Title: Polar metabolites in faeces of young men who migrated to the Tibetan plateau (Homo sapiens), positive-ion targeted panel

Stool was collected from young adult men who had graduated from a Chengdu medical college and then moved to Tibet, where they lived at 3,500 to 4,500 m. The low oxygen pressure at that altitude (hypobaric hypoxia) is known to reshape the gut microbial community. Faecal extracts were measured on a targeted triple-quadrupole LC-MS/MS panel in positive ion mode, which covers amino acids, nucleosides, amines and similar compounds.

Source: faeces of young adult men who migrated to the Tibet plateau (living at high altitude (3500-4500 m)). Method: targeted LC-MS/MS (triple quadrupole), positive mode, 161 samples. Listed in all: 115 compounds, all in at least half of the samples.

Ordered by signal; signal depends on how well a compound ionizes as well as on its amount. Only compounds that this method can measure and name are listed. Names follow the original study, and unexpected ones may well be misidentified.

1. Isoleucine
2. trans-4-Hydroxyproline or Leucine
3. Phenylalanine
4. Valine
5. Guanidoacetic acid
6. Glutamic acid
7. Proline
8. Tryptophan
9. Methionine
10. Isonicotinic acid or Nicotinic acid
11. Pyroglutamic acid
12. Pipecolic acid
13. Alanine
14. Sarcosine
15. Thymine
16. Citrulline
17. Hypoxanthine
18. Homoserine
19. Threonine
20. Glutamine
21. Uracil
22. Lysine
23. Betaine
24. Sphinganine
25. Spermidine
26. Pyrogallol
27. Cytosine or Histamine
28. Carnitine
29. Agmatine
30. Creatine
31. Aspartic acid
32. beta-Sitosterol
33. 5-Aminosalicylic acid
34. Putrescine
35. Dopamine
36. GABA
37. Inosine
38. Ornithine
39. N-Acetylornithine
40. CAR 16:0
41. Arginine
42. Adenosine
43. Histidine
44. Acetylcholine
45. 2'-Deoxyadenosine
46. Aminoadipic acid
47. Dehydrocholic acid
48. 2,4-Diaminobutyric acid
49. Creatinine
50. Indole-3-propionic acid
51. Pyridoxal
52. Deoxyguanosine
53. Indole-3-acetic acid
54. Adenine
55. Glycine
56. Choline
57. Phosphoenolpyruvic acid
58. Daidzein
59. N-Acetylmethionine
60. 5-Methylcytidine
61. Tryptamine
62. Histidinol
63. 3-Guanidinopropionic acid
64. Cytidine
65. N-Acetylglutamine
66. Biotin
67. Arachidonic acid
68. Cholesterol
69. Thiamine
70. 2-Aminoimidazole
71. CAR 2:0
72. Taurine
73. 6-Aminocaproic acid
74. Normetanephrine
75. Quercetin
76. Glycodeoxycholic acid
77. Cysteic acid
78. Taurolithocholic acid
79. 5-Aminolevulinic acid
80. Serotonin
81. Caproic acid
82. AMP
83. Deoxycytidine
84. Eupatorin
85. Homocysteine
86. Hydroxyphenylpyruvic acid
87. 8,11,14-Eicosatrienoic acid
88. Taurohyodeoxycholic acid
89. Asparagine
90. Syringic acid
91. Carnosine
92. Pyridoxal 5'-phosphate
93. Deoxyuridine
94. Betaine aldehyde
95. dGMP
96. dCMP
97. CMP
98. N-Acetylcysteine
99. Dimethyl 3,4-furandicarboxylate | detected in 160 of 161
100. 3-Phenylpropionylglycine
101. 5-Hydroxytryptophan
102. Ascorbic acid
103. 3-Indoleacrylic acid
104. Glutathione
105. Protocatechualdehyde
106. Hippuric acid
107. GMP
108. UMP
109. CAR 6:0
110. 3-Methylindole
111. IMP
112. S-Adenosylhomocysteine
113. Salicyluric acid
114. Roxithromycin
115. Trimethoprim

Isoleucine, phenylalanine and valine sit near the top, typical of free amino acids released as protein is digested in the colon. The assay cannot separate leucine from trans-4-hydroxyproline. Response differs between compounds on such panels, so cross-compound ranks are only approximate.